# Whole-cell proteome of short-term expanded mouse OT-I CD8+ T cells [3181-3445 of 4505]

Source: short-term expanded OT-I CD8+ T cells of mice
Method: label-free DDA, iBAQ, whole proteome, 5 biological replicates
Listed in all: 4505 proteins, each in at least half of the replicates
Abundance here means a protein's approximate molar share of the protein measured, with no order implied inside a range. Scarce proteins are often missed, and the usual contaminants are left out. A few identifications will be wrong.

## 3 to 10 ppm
1110059G10Rik (Uncharacterized protein KIAA1143 homolog)
Abhd12 (Lysophosphatidylserine lipase ABHD12)
Acss1 (Acetyl-coenzyme A synthetase 2-like, mitochondrial)
Acta1/Actc1/Actg2/… (Actin, alpha skeletal muscle)
Actr1b (Beta-centractin)
Akna (Microtubule organization protein AKNA)
Aldh7a1 (Alpha-aminoadipic semialdehyde dehydrogenase)
Alkbh3 (Alpha-ketoglutarate-dependent dioxygenase alkB homolog 3)
Ankmy2 (Ankyrin repeat and MYND domain-containing protein 2)
Ankrd13a (Ankyrin repeat domain-containing protein 13A)
Ano6 (Anoctamin-6)
Ap1g1 (AP-1 complex subunit gamma-1)
Araf (Serine/threonine-protein kinase A-Raf)
Armc8 (Armadillo repeat-containing protein 8)
Bbc3 (Bcl-2-binding component 3)
Bicd2 (Protein bicaudal D homolog 2)
Birc6 (Dual E2 ubiquitin-conjugating enzyme/E3 ubiquitin-protein ligase BIRC6)
Bphl (Serine hydrolase BPHL)
Card11 (Caspase recruitment domain-containing protein 11)
Ccdc22 (Coiled-coil domain-containing protein 22)
Ccdc50 (Coiled-coil domain-containing protein 50)
Ccdc51 (Mitochondrial potassium channel)
Cd2ap (CD2-associated protein)
Cdk17/Cdk16 (Cyclin-dependent kinase 17)
Cdk5rap3 (CDK5 regulatory subunit-associated protein 3)
Cep97 (Centrosomal protein of 97 kDa)
Chd1l (Chromodomain-helicase-DNA-binding protein 1-like)
Cnpy3 (Protein canopy homolog 3)
Cpped1 (Serine/threonine-protein phosphatase CPPED1)
Cpt1a (Carnitine O-palmitoyltransferase 1, liver isoform)
Cstf2t (Cleavage stimulation factor subunit 2 tau variant)
Cyp20a1 (Cytochrome P450 20A1)
Dcakd (Dephospho-CoA kinase domain-containing protein)
Ddx10 (Probable ATP-dependent RNA helicase DDX10)
Ddx49 (Probable ATP-dependent RNA helicase DDX49)
Ddx50 (ATP-dependent RNA helicase DDX50)
Dgkz (Diacylglycerol kinase zeta)
Dhx29 (ATP-dependent RNA helicase DHX29)
Dnajc17 (DnaJ homolog subfamily C member 17)
Dnajc24 (DnaJ homolog subfamily C member 24)
Dvl2 (Segment polarity protein dishevelled homolog DVL-2)
Eea1 (Early endosome antigen 1)
Eif4enif1 (Eukaryotic translation initiation factor 4E transporter)
Elmo2 (Engulfment and cell motility protein 2)
Elp2 (Elongator complex protein 2)
Eml3 (Echinoderm microtubule-associated protein-like 3)
Enoph1 (Enolase-phosphatase E1)
Ensa (Alpha-endosulfine)
Entpd5 (Ectonucleoside triphosphate diphosphohydrolase 5)
Ergic3 (Endoplasmic reticulum-Golgi intermediate compartment protein 3)
Etv6 (Transcription factor ETV6)
Exoc2 (Exocyst complex component 2)
Eya3 (Protein phosphatase EYA3)
Fahd2a (Oxaloacetate tautomerase Fahd2a, mitochondrial)
Faim (Fas apoptotic inhibitory molecule 1)
Fam114a2 (Protein FAM114A2)
Fam98c (Family with sequence similarity 98, member C)
Fbrs (Probable fibrosin-1)
Fgd3 (FYVE, RhoGEF and PH domain-containing protein 3)
Flad1 (FAD synthase)
Flot1 (Flotillin-1)
Fnbp4 (Formin-binding protein 4)
Fyttd1 (UAP56-interacting factor)
gag (Gag protein)
Galnt2 (Polypeptide N-acetylgalactosaminyltransferase 2)
Gfm2 (Ribosome-releasing factor 2, mitochondrial)
Ggps1 (Geranylgeranyl pyrophosphate synthase)
Gins2 (DNA replication complex GINS protein PSF2)
Golm1 (Golgi membrane protein 1)
Golt1b (Vesicle transport protein GOT1B)
Gpaa1 (GPI-anchor transamidase component GPAA1)
Gramd2b (GRAM domain-containing protein 2B)
Grsf1 (G-rich sequence factor 1)
Gsdmd (Gasdermin-D)
Gstk1 (Glutathione S-transferase kappa 1)
Gtf3c5 (General transcription factor 3C polypeptide 5)
Guk1 (Guanylate kinase)
Gvin4 (Uncharacterized protein)
Hdac3 (Histone deacetylase 3)
Helb (DNA helicase B)
Hemgn (Hemogen)
Hip1 (Huntingtin-interacting protein 1)
Hmmr (Hyaluronan mediated motility receptor)
Hsd17b7 (3-keto-steroid reductase/17-beta-hydroxysteroid dehydrogenase 7)
Hspa4l (Heat shock 70 kDa protein 4L)
Igf2r (Cation-independent mannose-6-phosphate receptor)
Inpp5b (Type II inositol 1,4,5-trisphosphate 5-phosphatase)
Inpp5k (Inositol polyphosphate 5-phosphatase K)
Ints1 (Integrator complex subunit 1)
Ints10 (Integrator complex subunit 10)
Ints6 (Integrator complex subunit 6)
Ints9 (Integrator complex subunit 9)
Ipo11 (Importin-11)
Irf9 (Interferon regulatory factor 9)
Itk (Tyrosine-protein kinase ITK/TSK)
Itprip (Inositol 1,4,5-trisphosphate receptor-interacting protein)
Jak3 (Tyrosine-protein kinase JAK3)
Kdm2a (Lysine-specific demethylase 2A)
Kif20b (Kinesin-like protein KIF20B)
Ktn1 (Kinectin)
Lamtor5 (Ragulator complex protein LAMTOR5)
Lcmt1 (Leucine carboxyl methyltransferase 1)
Leo1 (RNA polymerase-associated protein LEO1)
Limd1 (LIM domain-containing protein 1)
Lonp2 (Lon protease homolog 2, peroxisomal)
Macf1 (Microtubule-actin cross-linking factor 1, isoforms 1/2/3/4)
Map4k2 (Mitogen-activated protein kinase kinase kinase kinase 2)
Map7d1 (MAP7 domain-containing protein 1)
Mccc2 (Methylcrotonoyl-CoA carboxylase beta chain, mitochondrial)
Mecp2 (Methyl-CpG-binding protein 2)
Med19 (Mediator of RNA polymerase II transcription subunit 19)
Med20 (Mediator of RNA polymerase II transcription subunit 20)
Med4 (Mediator of RNA polymerase II transcription subunit 4)
Med8 (Mediator of RNA polymerase II transcription subunit 8)
Mef2d (Myocyte-specific enhancer factor 2D)
Mei1 (Meiosis inhibitor protein 1)
Mettl13 (eEF1A lysine and N-terminal methyltransferase)
Mettl14 (N(6)-adenosine-methyltransferase non-catalytic subunit METTL14)
Mettl2 (tRNA N(3)-cytidine methyltransferase METTL2)
Mettl3 (N(6)-adenosine-methyltransferase catalytic subunit METTL3)
Mfsd10 (Major facilitator superfamily domain-containing protein 10)
Mindy3 (Ubiquitin carboxyl-terminal hydrolase MINDY-3)
Mlh1 (DNA mismatch repair protein Mlh1)
Mlst8 (Target of rapamycin complex subunit LST8)
Morc3 (MORC family CW-type zinc finger protein 3)
Morf4l2 (Mortality factor 4-like protein 2)
Mrpl35 (Large ribosomal subunit protein bL35m)
Mrpl51 (Large ribosomal subunit protein mL51)
Mrpl9 (Large ribosomal subunit protein bL9m)
Mtif2 (Translation initiation factor IF-2, mitochondrial)
Myd88 (Myeloid differentiation primary response protein MyD88)
Myo9b (Unconventional myosin-IXb)
Ncapd3 (Condensin-2 complex subunit D3)
Ncapg2 (Condensin-2 complex subunit G2)
Ndufaf7 (Protein arginine methyltransferase NDUFAF7, mitochondrial)
Nek9 (Serine/threonine-protein kinase Nek9)
Nenf (Neudesin)
Nfkbia (NF-kappa-B inhibitor alpha)
Nit1 (Deaminated glutathione amidase)
Nln (Neurolysin, mitochondrial)
Nol8 (Nucleolar protein 8)
Nsd2 (Histone-lysine N-methyltransferase NSD2)
Nsl1 (Kinetochore-associated protein NSL1 homolog)
Nsmce2 (E3 SUMO-protein ligase NSE2)
Nsmce3 (Non-structural maintenance of chromosomes element 3 homolog)
Nudt2 (Bis(5'-nucleosyl)-tetraphosphatase [asymmetrical])
Odr4 (Protein odr-4 homolog)
Orc1 (Origin recognition complex subunit 1)
Orc3 (Origin recognition complex subunit 3)
Osbp (Oxysterol-binding protein 1)
Osbpl7 (Oxysterol-binding protein)
Osbpl9 (Oxysterol-binding protein-related protein 9)
Otud5 (OTU domain-containing protein 5)
Otud6b (Deubiquitinase OTUD6B)
Oxa1l (Mitochondrial inner membrane protein OXA1L)
Oxsm (3-oxoacyl-[acyl-carrier-protein] synthase, mitochondrial)
Pacsin1 (Protein kinase C and casein kinase substrate in neurons protein 1)
Parp14 (Protein mono-ADP-ribosyltransferase PARP14)
Parp3 (Protein mono-ADP-ribosyltransferase PARP3)
Patl1 (Protein PAT1 homolog 1)
Pccb (Propionyl-CoA carboxylase beta chain, mitochondrial)
Pcid2 (PCI domain-containing protein 2)
Pde3b (cGMP-inhibited 3',5'-cyclic phosphodiesterase 3B)
Pdpk1 (3-phosphoinositide-dependent protein kinase 1)
Pdxdc1 (Pyridoxal-dependent decarboxylase domain-containing protein 1)
Pdzd11 (PDZ domain-containing protein 11)
Pelo (Protein pelota homolog)
Pfkm (ATP-dependent 6-phosphofructokinase, muscle type)
Pgm3 (Phosphoacetylglucosamine mutase)
Pias4 (E3 SUMO-protein ligase PIAS4)
Pigt (GPI-anchor transamidase component PIGT)
Pik3c3 (Phosphatidylinositol 3-kinase catalytic subunit type 3)
Pik3cd (Phosphatidylinositol 4,5-bisphosphate 3-kinase catalytic subunit delta isoform)
Pnpo (Pyridoxine-5'-phosphate oxidase)
Poglut1 (Protein O-glucosyltransferase 1)
Pom121 (Nuclear envelope pore membrane protein POM 121)
Prmt3 (Protein arginine N-methyltransferase 3)
Prxl2a (Peroxiredoxin-like 2A)
Psmd10 (26S proteasome non-ATPase regulatory subunit 10)
Pts (6-pyruvoyl tetrahydrobiopterin synthase)
Rabep2 (Rab GTPase-binding effector protein 2)
Rasa1 (Ras GTPase-activating protein 1)
Rbm19 (Probable RNA-binding protein 19)
Rbm6 (RNA binding protein)
Rbmx (RNA-binding motif protein, X chromosome)
Rcbtb2 (RCC1 and BTB domain-containing protein 2)
Rcn3 (Reticulocalbin-3)
Recql (ATP-dependent DNA helicase Q1)
Retreg3 (Reticulophagy regulator 3)
Rgs14 (Regulator of G-protein signaling 14)
Rif1 (Telomere-associated protein RIF1)
Ripor2 (Rho family-interacting cell polarization regulator 2)
Rnf113a2 (Ring finger protein 113A2)
Rock1 (Rho-associated protein kinase 1)
Rprd1a (Regulation of nuclear pre-mRNA domain-containing protein 1A)
Rsf1 (Remodeling and spacing factor 1)
Rtf2 (Replication termination factor 2)
Saal1 (Protein SAAL1)
Sbf1 (Myotubularin-related protein 5)
Sdf2 (Stromal cell-derived factor 2)
Sgsh (Heparan N-sulfatase)
Shc1 (SHC-transforming protein 1)
Sirt1 (NAD-dependent protein deacetylase sirtuin-1)
Sirt6 (NAD-dependent protein deacylase sirtuin-6)
Slc25a24 (Mitochondrial adenyl nucleotide antiporter SLC25A24)
Slc44a2 (Choline transporter-like protein 2)
Snapc4 (snRNA-activating protein complex subunit 4)
Snrnp35 (U11/U12 small nuclear ribonucleoprotein 35 kDa protein)
Soat1 (Sterol O-acyltransferase 1)
Spg21 (Maspardin)
Sptlc2 (Serine palmitoyltransferase 2)
Srek1 (Splicing regulatory glutamine/lysine-rich protein 1)
Stard4 (StAR-related lipid transfer protein 4)
Steep1 (STING ER exit protein)
Stx6 (Syntaxin-6)
Stxbp3 (Syntaxin-binding protein 3)
Tab1 (TGF-beta-activated kinase 1 and MAP3K7-binding protein 1)
Taco1 (Translational activator of cytochrome c oxidase 1)
Taf6 (Transcription initiation factor TFIID subunit 6)
Tbc1d10a (TBC1 domain family member 10A)
Tbcd (Tubulin-specific chaperone D)
Tbcel (Tubulin-specific chaperone cofactor E-like protein)
Tbp/Tbpl2 (TATA-box-binding protein)
Tcirg1 (V-type proton ATPase subunit a)
Tesc (Calcineurin B homologous protein 3)
Thoc2 (THO complex subunit 2)
Tle3 (Transducin-like enhancer protein 3)
Tmem209 (Transmembrane protein 209)
Tollip (Toll-interacting protein)
Top3b (DNA topoisomerase)
Tram1 (Translocating chain-associated membrane protein 1)
Trappc4 (Trafficking protein particle complex subunit 4)
Trappc5 (Trafficking protein particle complex subunit 5)
Trim59 (Tripartite motif-containing protein 59)
Trmt1 (tRNA (guanine(26)-N(2))-dimethyltransferase)
Trmt10c (tRNA methyltransferase 10 homolog C)
Trmt11 (tRNA (guanine(10)-N(2))-methyltransferase TRMT11)
Trmt1l (tRNA (guanine(27)-N(2))-dimethyltransferase)
Trmt5 (tRNA (guanine(37)-N(1))-methyltransferase)
Trmt6 (tRNA (adenine(58)-N(1))-methyltransferase non-catalytic subunit TRM6)
Tsen34 (tRNA-splicing endonuclease subunit Sen34)
Tuba1a/Tuba3a (Tubulin alpha-1A chain)
Tubgcp3 (Gamma-tubulin complex component 3)
Tubgcp4 (Gamma-tubulin complex component 4)
Tut1 (Speckle targeted PIP5K1A-regulated poly(A) polymerase)
Tut4 (Terminal uridylyltransferase 4)
Ubr4 (E3 ubiquitin-protein ligase UBR4)
Ubr5 (E3 ubiquitin-protein ligase UBR5)
Unc45a (Protein unc-45 homolog A)
Usp19 (Ubiquitin carboxyl-terminal hydrolase 19)
Vasn (Vasorin)
Vps26c (Vacuolar protein sorting-associated protein 26C)
Vps72 (Vacuolar protein sorting-associated protein 72 homolog)
Wac (WW domain-containing adapter protein with coiled-coil)
Washc2 (WASH complex subunit 2)
Wdr26 (WD repeat-containing protein 26)
Wdr37 (WD repeat-containing protein 37)
Wdr48 (WD repeat-containing protein 48)
Wdr6 (tRNA (34-2'-O)-methyltransferase regulator WDR6)
Wdr70 (WD repeat-containing protein 70)
Wdr89 (WD repeat-containing protein 89)
Wnk1 (Serine/threonine-protein kinase WNK1)
Yipf3 (Protein YIPF3)
Znf638 (Zinc finger protein 638)
Zng1 (Zinc-regulated GTPase metalloprotein activator 1)